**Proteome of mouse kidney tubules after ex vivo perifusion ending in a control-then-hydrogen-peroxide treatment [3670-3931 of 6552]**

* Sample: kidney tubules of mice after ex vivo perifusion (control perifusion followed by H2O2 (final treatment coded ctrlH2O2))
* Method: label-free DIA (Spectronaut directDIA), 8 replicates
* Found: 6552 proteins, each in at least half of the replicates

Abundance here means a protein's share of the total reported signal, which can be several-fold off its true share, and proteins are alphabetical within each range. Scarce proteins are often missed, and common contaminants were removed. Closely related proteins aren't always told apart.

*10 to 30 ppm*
Aars2; Afg2a; Agpat2; Agt; Aldh3b1; Als2; Arhgap22; Arhgef18; Atp6ap1; Atp6v0c; Bcl2; Bcl7c; Bco2; Becn1; C1galt1; Cadm1; Cars1; Casp6; Cbr2; Cdc73; Cdk9; Cdkn2aip; Cdkn2c; Chmp1b1; Chmp7; Cib1; Cirbp.
Clcn3; Clcn4; Cmah; Cnot11; Cog6; Commd4; Coq8b; Cpd; Crkl; Crnkl1; Csnk2a2; Cul4b; Cyfip2; Dcun1d1; Degs1; Deptor; Dock7; Dpy19l4; Dpy30; Dusp23; Eif2b1; Eif2b4; Eipr1; Elovl7; Emc9; Eml1; Enah.
Epn3; Eppk1; Esrp2; Etnk1; Ferry3; Fgf1; Fmr1; Ftcd; G6pc1; Gabpa; Gatd1; Gca; Gde1; Gdi1; Ggcx; Gigyf2; Gna14; Golph3; H2-Q8; Hcfc2; Hnrnpdl; Hnrnph1; Hook2; Igtp; Ipo4; Iqsec2; Isyna1.
Itga8; Kank3; Kct2; Khdrbs3; Kif3a; Limch1; Limd1; Lipt1; Lnpk; Lyn; Lyrm7; Lzic; Mad1l1; Man2b2; Man2c1; Mapk9; Mcrip2; Metap1d; Mettl9; Mfsd9; Micu2; Mospd2; Mrm2; Mrrf; Mtatp6; Mterf2; Mtmr1.
Myo1f; Naa10; Naa30; Nat10; Ncbp1; Nhs; Nop2; Nphs1; Nudt16l1; Nup160; Nup205; Nup50; Nup58; Nup62; Nxf1; Os9; Oxld1; Paf1; Pank4; Pard3; Pars2; Pdcd4; Pde12; Pdf; Pdlim7; Pdp2; Pdpk1.
Pds5b; Pdzd11; Pdzrn3; Pex1; Pex13; Pex7; Pfkfb2; Phactr4; Phax; Phrf1; Pigr; Pik3cb; Pin4; Pip4p1; Pkn1; Plcb3; Pllp; Pml; Pofut2; Polr2a; Polr3f; Pphln1; Ppp1r1a; Ppp1r2; Pqbp1; Prpf3; Prpf31.
Prpf6; Pth1r; Ptma; Ptp4a2; Ptpn13; Pwp2; Q8BN57 (Protein C3orf33 homolog); Qrich1; Rab3gap2; Rad21; Rap1gap; Rassf8; Rbm12; Rbm26; Rbm27; Rbp1; Rcn2; Rimoc1; Rint1; Ripk1; Rnf14; Rnf5; Rwdd4; Sacs; Sart3; Scfd2; Sdc2.
Sec24b; Selenoh; Selenoo; Serpinc1; Sf3a3; Slc16a4; Slc25a46; Slc26a11; Slc6a13; Slc9a1; Smarca2; Smarca4; Smarcb1; Smarce1; Smdt1; Smpd4; Snap47; Snx15; Sorl1; Spin1; Src; St14; Stard5; Stx5; Supt6h; Syap1; Syne3.
Taf6; Tapbpl; Tasor; Tbc1d23; Tbcd; TCAIM; Tm7sf3; Tmem168; Tmem259; Tnpo3; Tns3; Tpp2; Tstd3; Ttc1; Ttc7b; Tubg1; Uba6; Ube2v2; Ube4a; Ubtf; Uqcc3; Uros; Usp15; Usp39; Usp8; Vma22; Vps13c.
Vps13d; Vps50; Vps52; Vti1b; Washc2; Wdr11; Wdr12; Wdr20; Wfs1; Wwp1; Wwp2; Xpo1; Yipf3; Ythdc1; Zc3h14; Zc3h18; Znf638; Znf706; Znfx1.